Drosophila melanogaster CysRS-m (Cysteinyl-tRNA synthetase)

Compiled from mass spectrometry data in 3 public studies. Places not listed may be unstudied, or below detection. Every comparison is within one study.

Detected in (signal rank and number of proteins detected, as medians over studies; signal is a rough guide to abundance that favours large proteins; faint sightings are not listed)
- testis | rank 840 of 5700 (1 study)
- S2R+ cells | rank 2600 of 4200 (1 study)
- prepupa | rank 4000 of 6900 (1 study)